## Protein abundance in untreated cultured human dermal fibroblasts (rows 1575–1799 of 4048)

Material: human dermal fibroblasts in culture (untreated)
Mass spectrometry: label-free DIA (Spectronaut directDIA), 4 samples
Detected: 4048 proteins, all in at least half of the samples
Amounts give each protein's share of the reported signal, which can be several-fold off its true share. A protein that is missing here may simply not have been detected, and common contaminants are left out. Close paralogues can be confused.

ZC3H14 Zinc finger CCCH domain-containing protein 14	65 ppm
CUL5 Cullin-5	65 ppm
ATP6V1F V-type proton ATPase subunit F	65 ppm
TRMT112 Multifunctional methyltransferase subunit TRM112-like protein	65 ppm
OXSR1 Serine/threonine-protein kinase OSR1	65 ppm
TIA1 Cytotoxic granule associated RNA binding protein TIA1	64 ppm
CC2D1A Coiled-coil and C2 domain-containing protein 1A	64 ppm
MYDGF Myeloid-derived growth factor	64 ppm
RAD23A UV excision repair protein RAD23 homolog A	64 ppm
TIMP2 Metalloproteinase inhibitor 2	64 ppm
PCYOX1 Prenylcysteine oxidase 1	64 ppm
DNAJB6 DnaJ homolog subfamily B member 6	64 ppm
DCTN3 Dynactin subunit 3	64 ppm
MEAK7 MTOR-associated protein MEAK7	64 ppm
XPOT Exportin-T	64 ppm
RAVER1 Ribonucleoprotein PTB-binding 1	64 ppm
UBAP1 Ubiquitin-associated protein 1	64 ppm
RAB5A Ras-related protein Rab-5A	64 ppm
FBLN1 Fibulin-1	64 ppm
RAP1GDS1 Rap1 GTPase-GDP dissociation stimulator 1	63 ppm
SBDS Ribosome maturation protein SBDS	63 ppm
AGPS Alkyldihydroxyacetonephosphate synthase, peroxisomal	63 ppm
SLC7A5 Large neutral amino acids transporter small subunit 1	63 ppm
FAM136A Protein FAM136A	63 ppm
ABRACL Costars family protein ABRACL	63 ppm
PPP1R2 Protein phosphatase inhibitor 2	63 ppm
MZT2B Mitotic-spindle organizing protein 2B	63 ppm
ITGA11 Integrin alpha-11	63 ppm
CCDC93 Coiled-coil domain-containing protein 93	63 ppm
AKR7A2 Aflatoxin B1 aldehyde reductase member 2	63 ppm
UBA6 Ubiquitin-like modifier-activating enzyme 6	63 ppm
POLDIP3 Polymerase delta-interacting protein 3	63 ppm
USP8 Ubiquitin carboxyl-terminal hydrolase 8	63 ppm
DHX36 ATP-dependent DNA/RNA helicase DHX36	62 ppm
NDUFA5 NADH dehydrogenase [ubiquinone] 1 alpha subcomplex subunit 5	62 ppm
TMED4 Transmembrane emp24 domain-containing protein 4	62 ppm
SLC30A1 Proton-coupled zinc antiporter SLC30A1	62 ppm
RASAL2 Ras GTPase-activating protein nGAP	62 ppm
ALG5 ALG5 dolichyl-phosphate beta-glucosyltransferase	62 ppm
PTTG1IP Pituitary tumor-transforming gene 1 protein-interacting protein	62 ppm
CPNE1 Copine-1	62 ppm
RANBP3 Ran-binding protein 3	62 ppm
CHRAC1 Chromatin accessibility complex protein 1	62 ppm
STON1 Stonin-1	62 ppm
SEC61B Protein transport protein Sec61 subunit beta	62 ppm
MESD LRP chaperone MESD	62 ppm
RAB9A Ras-related protein Rab-9A	62 ppm
INF2 Inverted formin-2	62 ppm
PSMB6 Proteasome subunit beta type-6	62 ppm
NRAS GTPase NRas	62 ppm
PGK2 Phosphoglycerate kinase 2	62 ppm
EIF4G3 Eukaryotic translation initiation factor 4 gamma 3	62 ppm
SETD7 Histone-lysine N-methyltransferase SETD7	62 ppm
HADH Hydroxyacyl-coenzyme A dehydrogenase, mitochondrial	62 ppm
LAMC1 Laminin subunit gamma-1	62 ppm
PPP1R12C Protein phosphatase 1 regulatory subunit 12C	62 ppm
P3H3 Prolyl 3-hydroxylase 3	62 ppm
PRKAR2A cAMP-dependent protein kinase type II-alpha regulatory subunit	62 ppm
ADIRF Adipogenesis regulatory factor	62 ppm
TEX264 Testis-expressed protein 264	62 ppm
IGLL5 Immunoglobulin lambda-like polypeptide 5	61 ppm
RBM42 RNA-binding protein 42	61 ppm
PDRG1 p53 and DNA damage-regulated protein 1	61 ppm
ARHGAP17 Rho GTPase-activating protein 17	61 ppm
DDRGK1 DDRGK domain-containing protein 1	61 ppm
NDUFB8 NADH dehydrogenase [ubiquinone] 1 beta subcomplex subunit 8, mitochondrial	61 ppm
OSBP Oxysterol-binding protein 1	61 ppm
ZNF638 Zinc finger protein 638	61 ppm
DAZAP1 DAZ-associated protein 1	61 ppm
CCDC9 Coiled-coil domain-containing protein 9	61 ppm
LRP10 Low-density lipoprotein receptor-related protein 10	61 ppm
DNAJC7 DnaJ homolog subfamily C member 7	61 ppm
UBA2 SUMO-activating enzyme subunit 2	61 ppm
PDXDC1 Pyridoxal-dependent decarboxylase domain-containing protein 1	61 ppm
APOOL MICOS complex subunit MIC27	61 ppm
SEC62 Translocation protein SEC62	61 ppm
CPSF7 Cleavage and polyadenylation specificity factor subunit 7	61 ppm
FLOT2 Flotillin-2	60 ppm
PLOD3 Multifunctional procollagen lysine hydroxylase and glycosyltransferase LH3	60 ppm
BST1 ADP-ribosyl cyclase/cyclic ADP-ribose hydrolase 2	60 ppm
SMIM12 Small integral membrane protein 12	60 ppm
UTP14A U3 small nucleolar RNA-associated protein 14 homolog A	60 ppm
TSC22D1 TSC22 domain family protein 1	60 ppm
CZIB CXXC motif containing zinc binding protein	60 ppm
NOP58 Nucleolar protein 58	60 ppm
GPATCH8 G patch domain-containing protein 8	60 ppm
C12orf57 Protein C10	60 ppm
IRF2BP1 Interferon regulatory factor 2-binding protein 1	60 ppm
HIRIP3 HIRA-interacting protein 3	60 ppm
NDUFB4 NADH dehydrogenase [ubiquinone] 1 beta subcomplex subunit 4	60 ppm
IMPDH Inosine-5'-monophosphate dehydrogenase	60 ppm
COPS4 COP9 signalosome complex subunit 4	60 ppm
AHCYL1 S-adenosylhomocysteine hydrolase-like protein 1	60 ppm
SCCPDH Saccharopine dehydrogenase-like oxidoreductase	60 ppm
ADAM9 Disintegrin and metalloproteinase domain-containing protein 9	59 ppm
TIMM10 Mitochondrial import inner membrane translocase subunit Tim10	59 ppm
C1orf198 Uncharacterized protein C1orf198	59 ppm
EFTUD2 116 kDa U5 small nuclear ribonucleoprotein component	59 ppm
TWSG1 Twisted gastrulation protein homolog 1	59 ppm
MTHFD1L Monofunctional C1-tetrahydrofolate synthase, mitochondrial	59 ppm
SYNJ2 Synaptojanin-2	59 ppm
VTI1B Vesicle transport through interaction with t-SNAREs homolog 1B	59 ppm
NCKAP1 Nck-associated protein 1	59 ppm
PYCR1 Pyrroline-5-carboxylate reductase 1, mitochondrial	59 ppm
PCNA Proliferating cell nuclear antigen	59 ppm
RPS24 Small ribosomal subunit protein eS24	59 ppm
FKBP11 Peptidyl-prolyl cis-trans isomerase FKBP11	59 ppm
ATP6V1C1 V-type proton ATPase subunit C 1	59 ppm
SQOR Sulfide:quinone oxidoreductase, mitochondrial	58 ppm
TNC Tenascin	58 ppm
HGH1 Protein HGH1 homolog	58 ppm
DDR2 Discoidin domain-containing receptor 2	58 ppm
PSG5 Pregnancy-specific beta-1-glycoprotein 5	58 ppm
YIPF3 Protein YIPF3	58 ppm
APOL2 Apolipoprotein L2	58 ppm
NCK1 SH2/SH3 adapter protein NCK1	58 ppm
GCLM Glutamate--cysteine ligase regulatory subunit	58 ppm
PNPO Pyridoxine-5'-phosphate oxidase	58 ppm
RANBP2 E3 SUMO-protein ligase RanBP2	57 ppm
FYCO1 FYVE and coiled-coil domain-containing protein 1	57 ppm
BLVRA Biliverdin reductase A	57 ppm
ACOT2/ACOT1 Acyl-coenzyme A thioesterase 2, mitochondrial	57 ppm
TRIO Triple functional domain protein	57 ppm
NEK9 Serine/threonine-protein kinase Nek9	57 ppm
LAMTOR3 Ragulator complex protein LAMTOR3	57 ppm
PMPCB Mitochondrial-processing peptidase subunit beta	57 ppm
RELA Transcription factor p65	57 ppm
PPP3CA Protein phosphatase 3 catalytic subunit alpha	57 ppm
VPS35L VPS35 endosomal protein-sorting factor-like	57 ppm
MYO1E Unconventional myosin-Ie	57 ppm
CAVIN2 Caveolae-associated protein 2	57 ppm
FMNL3 Formin-like protein 3	57 ppm
NUP50 Nuclear pore complex protein Nup50	57 ppm
LANCL1 Glutathione S-transferase LANCL1	57 ppm
RAB32 Ras-related protein Rab-32	57 ppm
SNAPIN SNARE-associated protein Snapin	57 ppm
STT3B Dolichyl-diphosphooligosaccharide--protein glycosyltransferase subunit STT3B	57 ppm
DTYMK Thymidylate kinase	57 ppm
ARFGAP2 ADP-ribosylation factor GTPase-activating protein 2	56 ppm
TPST1 Protein-tyrosine sulfotransferase 1	56 ppm
RBBP4 Histone-binding protein RBBP4	56 ppm
MTHFD2 Bifunctional methylenetetrahydrofolate dehydrogenase/cyclohydrolase, mitochondrial	56 ppm
WDR33 pre-mRNA 3' end processing protein WDR33	56 ppm
ABCF2 ATP-binding cassette sub-family F member 2	56 ppm
FAM98B Protein FAM98B	56 ppm
DPP4 Dipeptidyl peptidase 4	56 ppm
HGFAC Hepatocyte growth factor activator serine protease	56 ppm
RPRD2 Regulation of nuclear pre-mRNA domain-containing protein 2	56 ppm
CTNNA2 Catenin alpha-2	56 ppm
SNX18 Sorting nexin-18	56 ppm
STAT6 Signal transducer and activator of transcription 6	56 ppm
GRHPR Glyoxylate reductase/hydroxypyruvate reductase	56 ppm
FHL3 Four and a half LIM domains protein 3	56 ppm
CLPP ATP-dependent Clp protease proteolytic subunit, mitochondrial	56 ppm
CD63 CD63 antigen	56 ppm
PRPF31 U4/U6 small nuclear ribonucleoprotein Prp31	56 ppm
BID BH3-interacting domain death agonist	56 ppm
SNF8 Vacuolar-sorting protein SNF8	55 ppm
PTPN12 Tyrosine-protein phosphatase non-receptor type 12	55 ppm
CBX5 Chromobox protein homolog 5	55 ppm
DUT Deoxyuridine 5'-triphosphate nucleotidohydrolase, mitochondrial	55 ppm
CEMIP Cell migration-inducing and hyaluronan-binding protein	55 ppm
PPIL4 Peptidyl-prolyl cis-trans isomerase-like 4	55 ppm
RPS6KA3 Ribosomal protein S6 kinase alpha-3	55 ppm
HSD17B4 Peroxisomal multifunctional enzyme type 2	55 ppm
PSMD13 26S proteasome non-ATPase regulatory subunit 13	55 ppm
MAP2K2 Dual specificity mitogen-activated protein kinase kinase 2	55 ppm
HABP4 Intracellular hyaluronan-binding protein 4	55 ppm
SGCB Beta-sarcoglycan	55 ppm
IPO5 Importin-5	55 ppm
SRP54 Signal recognition particle subunit SRP54	55 ppm
SART1 U4/U6.U5 tri-snRNP-associated protein 1	55 ppm
EHBP1 EH domain-binding protein 1	55 ppm
RPL37 Large ribosomal subunit protein eL37	55 ppm
DTNBP1 Dysbindin	55 ppm
PSMC5 26S proteasome regulatory subunit 8	54 ppm
GALNT2 Polypeptide N-acetylgalactosaminyltransferase 2	54 ppm
CSE1L Exportin-2	54 ppm
CYB5R1 NADH-cytochrome b5 reductase 1	54 ppm
MRPS6 Small ribosomal subunit protein bS6m	54 ppm
NIT2 Omega-amidase NIT2	54 ppm
SUPT16H FACT complex subunit SPT16	54 ppm
AMPD3 AMP deaminase 3	54 ppm
ADI1 Acireductone dioxygenase	54 ppm
GOSR2 Golgi SNAP receptor complex member 2	54 ppm
CPOX Oxygen-dependent coproporphyrinogen-III oxidase, mitochondrial	54 ppm
NDUFA12 NADH dehydrogenase [ubiquinone] 1 alpha subcomplex subunit 12	54 ppm
NPM3 Nucleoplasmin-3	54 ppm
MCFD2 Multiple coagulation factor deficiency protein 2	54 ppm
RBM17 Splicing factor 45	54 ppm
ADGRE5 Adhesion G protein-coupled receptor E5	54 ppm
TMX2 Thioredoxin-related transmembrane protein 2	53 ppm
LSM14B LSM family member 14B	53 ppm
RNMT mRNA cap guanine-N(7) methyltransferase	53 ppm
GFM1 Elongation factor G, mitochondrial	53 ppm
NUDT9 ADP-ribose pyrophosphatase, mitochondrial	53 ppm
COPS8 COP9 signalosome complex subunit 8	53 ppm
FLOT1 Flotillin-1	53 ppm
FIP1L1 Pre-mRNA 3'-end-processing factor FIP1	53 ppm
GADD45GIP1 Large ribosomal subunit protein mL64	53 ppm
COL18A1 Collagen alpha-1(XVIII) chain	53 ppm
PTPN11 Tyrosine-protein phosphatase non-receptor type 11	53 ppm
STX8 Syntaxin-8	53 ppm
ATP5PB ATP synthase peripheral stalk subunit b, mitochondrial	53 ppm
MCRIP1 Mapk-regulated corepressor-interacting protein 1	53 ppm
GPX7 Glutathione peroxidase 7	53 ppm
CCDC6 Coiled-coil domain-containing protein 6	53 ppm
TCEAL4 Transcription elongation factor A protein-like 4	53 ppm
NANS N-acetylneuraminate-9-phosphate synthase	53 ppm
RPS15A Small ribosomal subunit protein uS8	53 ppm
CHCHD2 Coiled-coil-helix-coiled-coil-helix domain-containing protein 2	53 ppm
PPT1 Palmitoyl-protein thioesterase 1	53 ppm
RBMS2 RNA-binding motif, single-stranded-interacting protein 2	53 ppm
YTHDF2 YTH domain-containing family protein 2	53 ppm
EPS8L2 Epidermal growth factor receptor kinase substrate 8-like protein 2	53 ppm
ISG15 Ubiquitin-like protein ISG15	53 ppm
ARHGEF2 Rho guanine nucleotide exchange factor 2	52 ppm
IGF2BP3 Insulin-like growth factor 2 mRNA-binding protein 3	52 ppm
KPNA3 Importin subunit alpha-4	52 ppm
AARSD1 Alanyl-tRNA editing protein Aarsd1	52 ppm
PPA2 Inorganic pyrophosphatase 2, mitochondrial	52 ppm
FTSJ3 pre-rRNA 2'-O-ribose RNA methyltransferase FTSJ3	52 ppm
PSMD7 26S proteasome non-ATPase regulatory subunit 7	52 ppm
DIMT1 Dimethyladenosine transferase	52 ppm
EGFR Epidermal growth factor receptor	52 ppm